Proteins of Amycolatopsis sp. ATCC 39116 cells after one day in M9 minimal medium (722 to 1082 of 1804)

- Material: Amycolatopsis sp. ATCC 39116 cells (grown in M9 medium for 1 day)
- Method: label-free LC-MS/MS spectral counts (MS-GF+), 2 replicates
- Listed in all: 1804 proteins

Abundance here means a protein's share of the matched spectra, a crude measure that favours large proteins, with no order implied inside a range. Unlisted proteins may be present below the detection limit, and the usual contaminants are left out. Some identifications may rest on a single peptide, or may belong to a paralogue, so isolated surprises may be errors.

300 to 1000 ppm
WP_017982421.1 (membrane protein); WP_017983913.1 (ArsR family transcriptional regulator); WP_017985957.1 (hypothetical protein); WP_017986772.1 (sugar ABC transporter ATPase); WP_020417432.1 (hypothetical protein); WP_020417784.1 (hypothetical protein); WP_020418090.1 (phosphopantetheine adenylyltransferase); WP_020418197.1 (hypothetical protein); WP_020418452.1 (hydrolase); WP_020419665.1 (GCN5 family acetyltransferase).
WP_020420438.1 (FAD-binding protein); WP_020420935.1 (acyl-CoA dehydrogenase); WP_020421341.1 (3-hydroxyacyl-CoA dehydrogenase); WP_020421757.1 (dihydropyrimidine dehydrogenase subunit A); WP_020421836.1 (histidinol-phosphate aminotransferase); WP_020421984.1 (1-acyl-sn-glycerol-3-phosphate acyltransferase); WP_020422133.1 (glutathione peroxidase); WP_020422294.1 (dipeptide/oligopeptide/nickel ABC transporter ATP-binding protein); WP_020422692.1 (ABC transporter substrate-binding protein); WP_027935835.1 (RNA helicase).
WP_027936326.1 (phosphodiesterase); WP_027936435.1 (cytochrome C oxidase subunit II); WP_027936507.1 (carbamoyl phosphate synthase small subunit).

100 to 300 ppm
WP_005453176.1 (50S ribosomal protein L33); WP_017981962.1 (excinuclease ABC subunit A); WP_017981990.1 (acetylglutamate kinase); WP_017982953.1 (MaoC family dehydratase); WP_017983331.1 (dynein regulation protein LC7); WP_017983710.1; WP_017983797.1 (ATP-binding protein); WP_017983832.1 (MBL fold metallo-hydrolase); WP_017984055.1 (cytochrome C); WP_017984665.1 (acetyl-CoA carboxylase subunit beta); WP_017984982.1 (molybdopterin molybdenumtransferase).
WP_017985244.1 (cold-shock protein); WP_017985268.1 (hypothetical protein); WP_017985292.1 (cold-shock protein); WP_017985307.1 (peptide deformylase); WP_017985323.1 (GntR family transcriptional regulator); WP_017985773.1 (hypothetical protein); WP_017986270.1 (copper chaperone); WP_017986618.1 (30S ribosomal protein S14); WP_017987029.1 (hypothetical protein); WP_017987443.1 (glutamyl-tRNA amidotransferase subunit C); WP_017987500.1 (50S ribosomal protein L28).
WP_017987590.1 (DNA-directed RNA polymerase sigma-70 factor); WP_020416089.1 (nucleoside hydrolase); WP_020416182.1 (hypothetical protein); WP_020416198.1 (hypothetical protein); WP_020416205.1 (DNA-binding protein); WP_020416207.1 (hypothetical protein); WP_020416209.1 (hypothetical protein); WP_020416210.1 (hypothetical protein); WP_020416221.1 (N-acetylmuramoyl-L-alanine amidase); WP_020416224.1 (D-alanine--D-alanine ligase); WP_020416231.1 (chromosomal replication initiator protein DnaA).
WP_020416278.1 (peptidyl-prolyl cis-trans isomerase); WP_020416319.1 (hypothetical protein); WP_020416337.1 (hypothetical protein); WP_020416369.1 (sulfurtransferase); WP_020416379.1 (PPOX class F420-dependent enzyme); WP_020416383.1 (hypothetical protein); WP_020416406.1 (hypothetical protein); WP_020416419.1 (hypothetical protein); WP_020416420.1 (glutathionylspermidine synthase); WP_020416447.1 (haloacid dehalogenase); WP_020416448.1 (luciferase).
WP_020416460.1 (UDP-galactofuranosyl transferase GlfT1); WP_020416465.1 (NAD(P)H quinone oxidoreductase); WP_020416527.1 (CoA transferase); WP_020416544.1 (Zn-dependent hydrolase); WP_020416549.1 (antibiotic biosynthesis monooxygenase); WP_020416571.1 (phosphoadenosine phosphosulfate reductase); WP_020416631.1 (serine protease); WP_020416736.1 (homogentisate 1,2-dioxygenase); WP_020416737.1 (hypothetical protein); WP_020416758.1 (transcription antitermination regulator); WP_020416786.1 (hypothetical protein).
WP_020416829.1 (GCN5 family acetyltransferase); WP_020416878.1 (serine hydrolase); WP_020416900.1 (molecular chaperone Hsp90); WP_020416924.1 (molybdenum ABC transporter ATP-binding protein); WP_020416931.1 (transglycosylase); WP_020416947.1 (helicase); WP_020416975.1 (phosphomethylpyrimidine kinase); WP_020416977.1 (MarR family transcriptional regulator); WP_020416981.1 (thiamine-phosphate pyrophosphorylase); WP_020416992.1 (ectoine synthase); WP_020417011.1 (dihydroxy-acid dehydratase).
WP_020417066.1 (carbonic anhydrase); WP_020417071.1; WP_020417390.1 (hypothetical protein); WP_020417395.1 (chromosome partitioning protein ParA); WP_020417396.1 (MerR family transcriptional regulator); WP_020417403.1 (crotonase); WP_020417415.1 (NADH-quinone oxidoreductase); WP_020417421.1 (NADH:ubiquinone oxidoreductase subunit H); WP_020417423.1 (NADH:ubiquinone oxidoreductase subunit J); WP_020417425.1 (NADH:ubiquinone oxidoreductase subunit L); WP_020417535.1 (MaoC family dehydratase).
WP_020417554.1 (hypothetical protein); WP_020417561.1 (hypothetical protein); WP_020417577.1 (type VII secretion protein EccB); WP_020417582.1 (glutamine amidotransferase); WP_020417593.1 (ABC transporter ATP-binding protein); WP_020417621.1 (dienelactone hydrolase); WP_020417624.1 (LuxR family transcriptional regulator); WP_020417630.1 (membrane protein); WP_020417703.1 (DNA topoisomerase IV subunit A); WP_020417775.1 (homoserine dehydrogenase); WP_020417780.1 (peptide chain release factor 1).
WP_020417796.1 (UDP-N-acetylglucosamine 1-carboxyvinyltransferase); WP_020417799.1 (protein meaA); WP_020417825.1 (hypothetical protein); WP_020417831.1 (protein translocase TatA); WP_020417845.1 (ABC transporter ATP-binding protein); WP_020417901.1 (dihydrodipicolinate synthase); WP_020417912.1 (gluconolactonase); WP_020417939.1 (acyl-peptide hydrolase); WP_020417950.1 (hypothetical protein); WP_020418003.1 (hypothetical protein); WP_020418055.1 (LuxR family transcriptional regulator).
WP_020418093.1 (metal-binding protein); WP_020418094.1 (ribonuclease III); WP_020418100.1 (membrane protein); WP_020418110.1 (chromosome partitioning protein Smc); WP_020418140.1 (O-acetylhomoserine aminocarboxypropyltransferase); WP_020418150.1 (hypothetical protein); WP_020418156.1 (signal peptidase I); WP_020418176.1 (zinc metalloprotease); WP_020418185.1 (mycothione reductase); WP_020418188.1 (GCN5 family N-acetyltransferase); WP_020418262.1 (NmrA family transcriptional regulator).
WP_020418288.1 (serine/threonine protein kinase); WP_020418351.1 (deoxycytidine triphosphate deaminase); WP_020418368.1 (molecular chaperone DnaJ); WP_020418377.1 (hypothetical protein); WP_020418425.1 (hypothetical protein); WP_020418426.1 (F420-dependent oxidoreductase); WP_020418429.1 (hypothetical protein); WP_020418449.1 (hypothetical protein); WP_020418454.1 (flagellar basal body protein FliL); WP_020418465.1 (sulfatase modifying factor); WP_020418706.1 (protein-tyrosine phosphatase).
WP_020418718.1 (potassium transporter TrkA); WP_020418719.1 (potassium transporter TrkA); WP_020418739.1 (acetylornithine deacetylase); WP_020418772.1 (hydrolase); WP_020418803.1 (PTS fructose transporter subunit IIA); WP_020418822.1 (acyl-CoA dehydrogenase); WP_020418826.1 (LuxR family transcriptional regulator); WP_020419273.1 (hypothetical protein); WP_020419293.1 (LuxR family transcriptional regulator); WP_020419374.1 (propanediol dehydratase large subunit); WP_020419400.1 (hypothetical protein).
WP_020419402.1 (nucleoside triphosphate pyrophosphohydrolase); WP_020419437.1 (glycerophosphoryl diester phosphodiesterase); WP_020419447.1 (daunorubicin resistance protein DrrA family ABC transporter ATP-binding protein); WP_020419583.1 (hypothetical protein); WP_020419591.1 (ATP-binding protein); WP_020419685.1 (anthranilate synthase subunit I); WP_020419731.1 (bifunctional RNase H/acid phosphatase); WP_020419739.1 (gluconate kinase); WP_020419741.1 (hypothetical protein); WP_020419792.1 (acetyl-CoA acetyltransferase); WP_020419803.1 (Zn-dependent hydrolase).
WP_020420026.1 (tRNA threonylcarbamoyladenosine modification protein TsaD); WP_020420059.1 (serine/threonine protein kinase); WP_020420145.1 (glyceraldehyde-3-phosphate dehydrogenase); WP_020420160.1; WP_020420184.1 (glycogen phosphorylase); WP_020420187.1 (hypothetical protein); WP_020420194.1 (mannose-6-phosphate isomerase); WP_020420197.1 (sugar ABC transporter substrate-binding protein); WP_020420202.1 (glyoxalase); WP_020420215.1 (oligoribonuclease); WP_020420292.1 (oxidoreductase).
WP_020420310.1 (metallophosphoesterase); WP_020420313.1 (anion transporter); WP_020420325.1 (hypothetical protein); WP_020420380.1 (hypothetical protein); WP_020420415.1 (50S ribosomal protein L35); WP_020420425.1 (N-acetylglutamate synthase); WP_020420453.1 (hypothetical protein); WP_020420460.1 (acyl-CoA dehydrogenase); WP_020420506.1 (hypothetical protein); WP_020420579.1 (4-alpha-glucanotransferase); WP_020420633.1 (ABC transporter permease).
WP_020420642.1 (cytidylate kinase); WP_020420653.1 (hypothetical protein); WP_020420655.1 (ADP-ribose pyrophosphatase); WP_020420702.1 (adenine phosphoribosyltransferase); WP_020420703.1 (preprotein translocase subunit SecF); WP_020420704.1 (preprotein translocase subunit SecD); WP_020420707.1 (Holliday junction DNA helicase RuvA); WP_020420715.1 (xanthine dehydrogenase); WP_020420785.1 (acyl-CoA dehydrogenase); WP_020420788.1 (dihydrofolate synthase); WP_020420799.1.
WP_020420803.1 (ribosome silencing factor RsfS); WP_020420815.1 (elongation factor 4); WP_020420913.1 (deaminase reductase); WP_020420919.1 (acyl-CoA synthetase); WP_020420955.1 (LOG family protein); WP_020420956.1 (succinyl-diaminopimelate desuccinylase); WP_020420959.1 (haloacid dehalogenase); WP_020420963.1 (N-succinyldiaminopimelate aminotransferase); WP_020420983.1 (dTDP-glucose 4,6-dehydratase); WP_020421038.1 (mycofactocin radical SAM maturase); WP_020421111.1 (hypothetical protein).
WP_020421117.1 (hypothetical protein); WP_020421129.1 (hypothetical protein); WP_020421239.1 (type II restriction endonuclease); WP_020421246.1 (LacI family transcriptional regulator); WP_020421274.1 (hopanoid biosynthesis associated radical SAM protein HpnH); WP_020421288.1 (ATP-dependent DNA helicase); WP_020421295.1 (6-phosphogluconolactonase); WP_020421348.1 (hypothetical protein); WP_020421364.1 (dihydroxyacetone kinase); WP_020421391.1 (MBL fold metallo-hydrolase); WP_020421433.1 (fatty acid-binding protein).
WP_020421437.1 (hypothetical protein); WP_020421454.1 (exodeoxyribonuclease); WP_020421500.1 (short-chain dehydrogenase); WP_020421569.1 (glutathione S-transferase); WP_020421572.1 (amidase); WP_020421595.1 (SARP family transcriptional regulator); WP_020421607.1 (large conductance mechanosensitive channel protein MscL); WP_020421612.1 (ATP-binding protein); WP_020421622.1 (hypothetical protein); WP_020421646.1 (hypothetical protein); WP_020421653.1 (arginine deiminase).
WP_020421686.1 (branched-chain alpha-keto acid dehydrogenase subunit E2); WP_020421790.1 (succinate dehydrogenase); WP_020421837.1 (histidinol dehydrogenase); WP_020421838.1 (apolipoprotein acyltransferase); WP_020421844.1 (nicotinate-nucleotide pyrophosphorylase); WP_020421862.1 (AsnC family transcriptional regulator); WP_020421867.1 (anthranilate phosphoribosyltransferase); WP_020421889.1 (cob(I)alamin adenolsyltransferase/cobinamide ATP-dependent adenolsyltransferase); WP_020421897.1 (precorrin-3B C17-methyltransferase); WP_020421906.1 (alpha/beta hydrolase); WP_020422061.1 (phosphoesterase).
WP_020422070.1 (zinc protease); WP_020422084.1 (protein encoded in hypervariable junctions of pilus gene clusters); WP_020422110.1 (hypothetical protein); WP_020422112.1 (hypothetical protein); WP_020422258.1 (alkylhydroperoxidase); WP_020422279.1 (mannose-6-phosphate isomerase); WP_020422289.1 (1D-myo-inositol 2-acetamido-2-deoxy-alpha-D-glucopyranoside deacetylase); WP_020422302.1 (two-component system response regulator); WP_020422308.1 (ABC transporter substrate-binding protein); WP_020422333.1 (sporulation protein); WP_020422338.1 (6,7-dimethyl-8-ribityllumazine synthase).
WP_020422341.1 (ribulose-phosphate 3-epimerase); WP_020422343.1 (methyltransferase); WP_020422359.1 (transcription antitermination protein NusB); WP_020422361.1 (X-Pro dipeptidase); WP_020422371.1 (methionine sulfoxide reductase); WP_020422382.1 (3'-5' exonuclease); WP_020422431.1 (amidase); WP_020422444.1 (ribonuclease PH); WP_020422464.1 (purine nucleosidase); WP_020422527.1 (ferredoxin reductase); WP_020422544.1 (carbon monoxide dehydrogenase).
WP_020422552.1; WP_020422648.1 (hypothetical protein); WP_020422650.1 (hypothetical protein); WP_020422654.1 (hypothetical protein); WP_020422657.1 (carbonic anhydrase); WP_020422664.1 (thymidylate kinase); WP_020422772.1 (phosphoribosyl-ATP pyrophosphatase); WP_020422780.1 (hypothetical protein); WP_020422795.1 (ArsR family transcriptional regulator); WP_020422852.1 (phenylacetate-CoA ligase); WP_020422855.1 (hypothetical protein).
WP_020422860.1 (hypothetical protein); WP_020422862.1 (LuxR family transcriptional regulator); WP_020422876.1 (copper chaperone); WP_020422971.1 (anti-anti-sigma factor); WP_020422995.1 (ABC transporter ATP-binding protein); WP_020423022.1 (haloacid dehalogenase); WP_020423028.1 (histidinol-phosphatase); WP_020423060.1 (MaoC family dehydratase); WP_020423090.1 (short-chain dehydrogenase); WP_020423129.1 (hypothetical protein); WP_020423144.1 (UDP-diphospho-muramoylpentapeptide beta-N- acetylglucosaminyltransferase).
WP_020423153.1 (cell division protein SepF); WP_020423206.1 (esterase); WP_020423323.1 (hypothetical protein); WP_020423359.1 (methyltransferase); WP_020423364.1 (hypothetical protein); WP_020423402.1 (endonuclease IV); WP_020423409.1 (hypothetical protein); WP_020423411.1 (hypothetical protein, partial); WP_020423495.1 (hypothetical protein); WP_020423497.1 (amidase); WP_020423518.1 (hypothetical protein).
WP_020423519.1 (hypothetical protein, partial); WP_020423526.1 (LytTR family transcriptional regulator, partial); WP_026153205.1 (electron transporter); WP_026153319.1 (RNA polymerase sigma factor SigB); WP_027934342.1 (hypothetical protein); WP_027935579.1 (chromosome partitioning protein); WP_027935604.1 (arginine deiminase); WP_027935670.1 (type VII secretion protein EccC); WP_027935697.1 (AMP-binding protein); WP_027935705.1 (carbon monoxide dehydrogenase); WP_027935726.1 (LacI family transcriptional regulator).
WP_027935816.1 (DNA topoisomerase IV subunit B); WP_027935851.1 (phosphoglycerate mutase); WP_027935852.1 (aldo/keto reductase); WP_027935871.1 (arginase); WP_027935891.1 (methionine aminopeptidase); WP_027935911.1 (hypothetical protein); WP_027935926.1 (orotate phosphoribosyltransferase); WP_027935975.1 (hypothetical protein, partial); WP_027935997.1 (L-rhamnose mutarotase); WP_027936073.1 (transcription-repair coupling factor); WP_027936104.1 (two-component system response regulator).
WP_027936192.1 (universal stress protein); WP_027936198.1 (LuxR family transcriptional regulator); WP_027936210.1 (excinuclease ABC subunit B); WP_027936276.1 (metal-dependent phosphoesterase); WP_027936287.1 (2-phospho-L-lactate transferase); WP_027936288.1 (GDP-mannose pyrophosphorylase); WP_027936348.1 (hypothetical protein); WP_027936357.1 (aerial mycelium formation protein); WP_027936379.1 (haloalkane dehalogenase); WP_027936382.1 (propionyl-CoA synthetase); WP_027936447.1 (acetolactate synthase).
WP_027936448.1 (2-hydroxyhepta-2,4-diene-1,7-dioate isomerase); WP_027936476.1 (ribosomal protein S12 methylthiotransferase); WP_027936484.1 (hypothetical protein); WP_027936493.1 (hypothetical protein); WP_027936521.1 (cytochrome C oxidase subunit 1); WP_027936564.1 (GTP cyclohydrolase); WP_027936593.1 (phenylacetate-CoA oxygenase); WP_027936640.1 (glyoxalase); WP_027936642.1 (methylmalonyl-CoA mutase); WP_027936702.1 (glycosyl hydrolase); WP_037322919.1 (ATP-binding protein).
WP_039791132.1 (NADPH:quinone reductase); WP_039791271.1 (molybdopterin molybdenumtransferase); WP_039791367.1 (type VII secretion integral membrane protein EccD); WP_039791441.1 (glyoxalase); WP_039791473.1 (protein phosphatase); WP_039791739.1 (peptide ABC transporter substrate-binding protein); WP_039791799.1 (acyl-CoA synthetase); WP_039791853.1 (ferredoxin-NADP reductase); WP_039791882.1 (glyoxylate reductase); WP_039791929.1 (F420-dependent oxidoreductase); WP_039791943.1 (uroporphyrinogen decarboxylase).
WP_051123507.1 (methionine aminopeptidase); WP_051123513.1 (histidine kinase); WP_051123597.1 (hypothetical protein); WP_051123617.1 (CoA-binding protein); WP_051123618.1 (hypothetical protein); WP_051123623.1 (DEAD/DEAH box helicase); WP_051123627.1 (dihydroxyacetone kinase); WP_051123637.1 (hydrolase).